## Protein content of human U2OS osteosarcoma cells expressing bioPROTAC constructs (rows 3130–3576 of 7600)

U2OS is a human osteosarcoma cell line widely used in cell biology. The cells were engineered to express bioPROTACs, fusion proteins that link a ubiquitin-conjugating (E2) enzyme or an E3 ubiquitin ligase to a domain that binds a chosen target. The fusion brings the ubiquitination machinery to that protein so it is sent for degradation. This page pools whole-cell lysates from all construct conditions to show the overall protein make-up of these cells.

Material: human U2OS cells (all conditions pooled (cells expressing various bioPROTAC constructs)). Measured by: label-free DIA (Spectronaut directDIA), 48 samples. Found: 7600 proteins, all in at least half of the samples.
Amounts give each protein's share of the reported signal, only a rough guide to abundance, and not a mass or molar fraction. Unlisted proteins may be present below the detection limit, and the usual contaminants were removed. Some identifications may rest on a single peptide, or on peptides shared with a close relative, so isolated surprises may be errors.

* SUPT4H1; 25 ppm
* SOS1; 24 ppm
* PM20D2; 24 ppm
* MED16; 24 ppm
* MTOR; 24 ppm
* ERI3; 24 ppm
* CSNK1A1; 24 ppm
* RAP1GAP2; 24 ppm
* FSAF1; 24 ppm
* RRM2B; 24 ppm
* VMA21; 24 ppm
* ERAP1; 24 ppm
* PPHLN1; 24 ppm
* PAPOLA; 24 ppm
* RPF1; 24 ppm
* PRP4K; 24 ppm
* GLRX5; 24 ppm
* THUMPD3; 24 ppm
* MPDU1; 24 ppm
* DPH2; 24 ppm
* TM4SF4; 24 ppm
* PITRM1; 24 ppm
* C2orf49; 24 ppm
* USP13; 24 ppm
* ISY1; 24 ppm
* RNF126; 24 ppm
* FNTA; 24 ppm
* TWF1; 24 ppm
* SPIN1; 24 ppm
* EML3; 24 ppm
* NCK2; 24 ppm
* ADRM1; 24 ppm
* TAF9; 24 ppm
* MRPL55; 24 ppm
* MRFAP1; 24 ppm
* ELP1; 24 ppm
* TSPYL1; 24 ppm
* MRPL3; 24 ppm
* SHMT1; 24 ppm
* DNMBP; 24 ppm
* BCL7B; 24 ppm
* CDC42EP2; 24 ppm
* LNPEP; 24 ppm
* RBM15; 24 ppm
* TM9SF1; 24 ppm
* NPTN; 24 ppm
* PI4KA; 24 ppm
* STK38; 24 ppm
* PHC2; 24 ppm
* PCIF1; 24 ppm
* CHD3; 24 ppm
* SPTLC2; 24 ppm
* MTRR; 24 ppm
* GTF2H1; 24 ppm
* AKAP8; 24 ppm
* POLE; 24 ppm
* WDR82; 24 ppm
* SMAP; 24 ppm
* CKAP2L; 24 ppm
* TBC1D22A; 24 ppm
* BRAF; 24 ppm
* AKAP1; 24 ppm
* RIN1; 24 ppm
* CASK; 24 ppm
* RAB23; 24 ppm
* AURKAIP1; 24 ppm
* CAB39; 24 ppm
* LACTB2; 24 ppm
* INPPL1; 24 ppm
* OSBPL9; 24 ppm
* ANKRD54; 24 ppm
* TIMP1; 24 ppm
* PCYT2; 24 ppm
* ACBD3; 24 ppm
* POLR2D; 24 ppm
* CBL; 24 ppm
* PRRC1; 24 ppm
* SYVN1; 24 ppm
* RAB1A; 24 ppm
* CDC40; 24 ppm
* LAMC2; 23 ppm
* PRKCD; 23 ppm
* DNAJB6; 23 ppm
* SPTY2D1; 23 ppm
* ARL2; 23 ppm
* NSA2; 23 ppm
* MAGEA1; 23 ppm
* MED22; 23 ppm
* Q6ZSR9 Uncharacterized protein FLJ45252; 23 ppm
* KTI12; 23 ppm
* TCF25; 23 ppm
* PRC1; 23 ppm
* HS1BP3; 23 ppm
* DIS3L2; 23 ppm
* TBC1D13; 23 ppm
* FN3KRP; 23 ppm
* IDH3B; 23 ppm
* MTMR2; 23 ppm
* TMEM223; 23 ppm
* PCYOX1; 23 ppm
* RAB11FIP5; 23 ppm
* CRLF3; 23 ppm
* UBE2Q1; 23 ppm
* KPNA1; 23 ppm
* NOC4L; 23 ppm
* TRMT61A; 23 ppm
* TENM3; 23 ppm
* WFS1; 23 ppm
* IVD; 23 ppm
* NARS2; 23 ppm
* AXL; 23 ppm
* SYNE2; 23 ppm
* TAF10; 23 ppm
* FAM83G; 23 ppm
* ARFIP1; 23 ppm
* NSMCE2; 23 ppm
* CUX1; 23 ppm
* PCBD2; 23 ppm
* RXRA; 23 ppm
* BCL2L1; 23 ppm
* VAT1L; 23 ppm
* EI24; 23 ppm
* SUGP1; 23 ppm
* TP53BP2; 23 ppm
* RSRC2; 23 ppm
* C9orf78; 23 ppm
* OPA3; 23 ppm
* YTHDF1; 23 ppm
* CACNA2D1; 23 ppm
* USP47; 23 ppm
* RBM15B; 23 ppm
* IREB2; 23 ppm
* PSMB3; 23 ppm
* CDK12; 23 ppm
* CKS2; 23 ppm
* LCLAT1; 23 ppm
* POLE4; 23 ppm
* NR2C2AP; 23 ppm
* GPX4; 23 ppm
* LIMD1; 23 ppm
* CDC26; 23 ppm
* GOPC; 23 ppm
* PPP1R15B; 23 ppm
* SAMHD1; 23 ppm
* NUDT10; 23 ppm
* MED30; 23 ppm
* POU2F1; 23 ppm
* PAAF1; 23 ppm
* CHMP7; 23 ppm
* GIT1; 23 ppm
* MB21D2; 23 ppm
* CD40; 23 ppm
* LRCH3; 23 ppm
* ECT2; 23 ppm
* FOLR1; 23 ppm
* MCU; 23 ppm
* RNGTT; 23 ppm
* NSUN4; 23 ppm
* RSBN1L; 23 ppm
* MIER1; 23 ppm
* RAB12; 23 ppm
* ZC3H13; 23 ppm
* OPHN1; 23 ppm
* MICAL2; 23 ppm
* C12orf57; 23 ppm
* CPS1; 23 ppm
* SIRPA; 23 ppm
* MTMR12; 22 ppm
* INTS14; 22 ppm
* STX3; 22 ppm
* GCFC2; 22 ppm
* UPF3B; 22 ppm
* UBTD1; 22 ppm
* TAX1BP1; 22 ppm
* ARFGEF2; 22 ppm
* FGF1; 22 ppm
* TMEM263; 22 ppm
* DNAJC13; 22 ppm
* PER1; 22 ppm
* FHOD1; 22 ppm
* GNPDA1; 22 ppm
* TRIM44; 22 ppm
* METTL2A; 22 ppm
* GTPBP10; 22 ppm
* ZFPL1; 22 ppm
* TRRAP; 22 ppm
* CTDP1; 22 ppm
* LDLR; 22 ppm
* NEMP1; 22 ppm
* MRM1; 22 ppm
* CD55; 22 ppm
* RBIS; 22 ppm
* USP19; 22 ppm
* SYNGR2; 22 ppm
* EED; 22 ppm
* TBK1; 22 ppm
* UBR1; 22 ppm
* DDX39A; 22 ppm
* RPS6KA1; 22 ppm
* PLRG1; 22 ppm
* MRPS18A; 22 ppm
* SPARC; 22 ppm
* CHAF1A; 22 ppm
* BUB1; 22 ppm
* MRPS35; 22 ppm
* UPF2; 22 ppm
* PUM2; 22 ppm
* FKBP15; 22 ppm
* INCENP; 22 ppm
* KNTC1; 22 ppm
* SMARCD3; 22 ppm
* RRP36; 22 ppm
* SH3GLB2; 22 ppm
* CCDC134; 22 ppm
* SGPP1; 22 ppm
* ADAM9; 22 ppm
* MMS19; 22 ppm
* DSCC1; 22 ppm
* LEO1; 22 ppm
* VPS53; 22 ppm
* CPNE8; 22 ppm
* HDAC2; 22 ppm
* COASY; 22 ppm
* CNOT2; 22 ppm
* SEH1L; 22 ppm
* MYO6; 22 ppm
* ZBTB8OS; 22 ppm
* SQLE; 22 ppm
* COQ9; 22 ppm
* PLIN2; 22 ppm
* HIRIP3; 22 ppm
* RNF220; 22 ppm
* CCDC137; 22 ppm
* MRPL35; 22 ppm
* DBR1; 22 ppm
* FRMD8; 22 ppm
* WDR26; 22 ppm
* SRA1; 22 ppm
* DNAJC3; 22 ppm
* HTT; 22 ppm
* CCN2; 22 ppm
* SF3B5; 22 ppm
* COPE; 22 ppm
* MRPS18C; 22 ppm
* PKN2; 22 ppm
* KIF18B; 22 ppm
* NEFL; 22 ppm
* STXBP1; 22 ppm
* ATG7; 22 ppm
* EXOC2; 22 ppm
* COMMD4; 22 ppm
* GOSR2; 22 ppm
* COG7; 22 ppm
* YJU2; 22 ppm
* SLC29A1; 22 ppm
* DNM1; 22 ppm
* ESYT2; 22 ppm
* EIF2D; 22 ppm
* CSNK1D; 22 ppm
* NBN; 21 ppm
* RABIF; 21 ppm
* ACTR8; 21 ppm
* ELOVL1; 21 ppm
* CGN; 21 ppm
* SKA3; 21 ppm
* NIP7; 21 ppm
* KDSR; 21 ppm
* GATAD2B; 21 ppm
* PYGO2; 21 ppm
* COPG2; 21 ppm
* CORO1A; 21 ppm
* ORC5; 21 ppm
* CKAP2; 21 ppm
* FUT8; 21 ppm
* CELF1; 21 ppm
* MELTF; 21 ppm
* RNF31; 21 ppm
* AAK1; 21 ppm
* ARFGEF1; 21 ppm
* HSD17B12; 21 ppm
* BMPER; 21 ppm
* TTI1; 21 ppm
* LMAN2L; 21 ppm
* TRAF2; 21 ppm
* KIRREL1; 21 ppm
* LIMCH1; 21 ppm
* SNX4; 21 ppm
* OTUD5; 21 ppm
* NDUFS7; 21 ppm
* SNX8; 21 ppm
* POLA1; 21 ppm
* ANAPC1; 21 ppm
* CNOT4; 21 ppm
* COMMD3; 21 ppm
* TBC1D15; 21 ppm
* WIPF2; 21 ppm
* ZFAND6; 21 ppm
* NUFIP2; 21 ppm
* GINS1; 21 ppm
* NUDT16; 21 ppm
* WDR55; 21 ppm
* MAP4K5; 21 ppm
* URI1; 21 ppm
* BTAF1; 21 ppm
* ZMAT2; 21 ppm
* CLASP2; 21 ppm
* TDP2; 21 ppm
* FAM107B; 21 ppm
* TPMT; 21 ppm
* SPART; 21 ppm
* REEP6; 21 ppm
* FAM114A2; 21 ppm
* ABRAXAS2; 21 ppm
* NAB1; 21 ppm
* PARP4; 21 ppm
* WDR4; 21 ppm
* MBD3; 21 ppm
* ITCH; 21 ppm
* LRWD1; 21 ppm
* PRPF38B; 21 ppm
* TUBGCP2; 21 ppm
* POGLUT1; 21 ppm
* APPL1; 21 ppm
* CAVIN2; 21 ppm
* MSI2; 21 ppm
* CBX8; 21 ppm
* SCAMP2; 21 ppm
* AFF4; 21 ppm
* MSH3; 21 ppm
* DNAJC19; 21 ppm
* PALM; 21 ppm
* WASHC4; 21 ppm
* GATC; 21 ppm
* NPC1; 21 ppm
* FBXO22; 21 ppm
* GLA; 21 ppm
* TRAFD1; 21 ppm
* MPHOSPH6; 21 ppm
* RAD1; 21 ppm
* WDR54; 21 ppm
* RAC2; 21 ppm
* CCDC51; 21 ppm
* CRELD1; 21 ppm
* TIMM21; 21 ppm
* MRPL16; 21 ppm
* IRF2BP1; 21 ppm
* STX16; 21 ppm
* IDI1; 21 ppm
* INTS13; 21 ppm
* ARMT1; 21 ppm
* RUSF1; 21 ppm
* GADD45GIP1; 21 ppm
* RTL8C/RTL8A; 21 ppm
* PRPSAP2; 21 ppm
* DHX29; 20 ppm
* EXOSC5; 20 ppm
* CRCP; 20 ppm
* FDFT1; 20 ppm
* EHBP1; 20 ppm
* HEXB; 20 ppm
* DDX11L8/DDX12P; 20 ppm
* SNX17; 20 ppm
* ACD; 20 ppm
* SACM1L; 20 ppm
* FKBP5; 20 ppm
* MCAT; 20 ppm
* ABHD16A; 20 ppm
* C11orf98; 20 ppm
* OCLN; 20 ppm
* PHF14; 20 ppm
* OS9; 20 ppm
* FLOT1; 20 ppm
* WDR11; 20 ppm
* AARS2; 20 ppm
* TNS3; 20 ppm
* NIPBL; 20 ppm
* ITSN1; 20 ppm
* ATN1; 20 ppm
* EXOC6B; 20 ppm
* SLC25A12; 20 ppm
* SSU72; 20 ppm
* CPD; 20 ppm
* TRADD; 20 ppm
* ORC3; 20 ppm
* MACROD1; 20 ppm
* PDXP; 20 ppm
* TAF6L; 20 ppm
* ACP2; 20 ppm
* BCL2L12; 20 ppm
* ATXN3; 20 ppm
* FBN2; 20 ppm
* DDRGK1; 20 ppm
* ASF1A; 20 ppm
* EPN2; 20 ppm
* PIK3C2A; 20 ppm
* KDM3B; 20 ppm
* TARS2; 20 ppm
* MRC2; 20 ppm
* LENG1; 20 ppm
* ARHGEF18; 20 ppm
* TOMM22; 20 ppm
* PDCD4; 20 ppm
* JUNB; 20 ppm
* EXOC8; 20 ppm
* COIL; 20 ppm
* PISD; 20 ppm
* MRPL2; 20 ppm
* MTHFS; 20 ppm
* PDXDC1; 20 ppm
* ARHGAP12; 20 ppm
* IBA57; 20 ppm
* VCPIP1; 20 ppm
* KIAA1217; 20 ppm
* C11orf54; 20 ppm
* CENATAC; 20 ppm
* MYOF; 20 ppm
* ALKBH5; 20 ppm
* MRPL39; 20 ppm
* MIS18BP1; 20 ppm
* MED23; 20 ppm
* PUM1; 20 ppm
* PMF1; 20 ppm
* CWF19L1; 20 ppm
* SP3; 20 ppm
* AFTPH; 20 ppm
* SLC12A4; 20 ppm
* HMGN5; 20 ppm
* NHLRC2; 20 ppm
* HELZ; 20 ppm
* MIPEP; 20 ppm
* MSTO1; 20 ppm
* CWC27; 20 ppm
* BCL9L; 20 ppm
* FZD2; 20 ppm
* AAR2; 20 ppm
* MIX23; 20 ppm
* KYAT3; 20 ppm
* BLOC1S5; 20 ppm
* FAM83D; 20 ppm
* RPRD2; 20 ppm
* MRTFB; 20 ppm
* MDP1; 20 ppm
* LNPK; 20 ppm
* GPC1; 20 ppm
* MTG1; 20 ppm
* FAM177A1; 20 ppm
* CRK; 20 ppm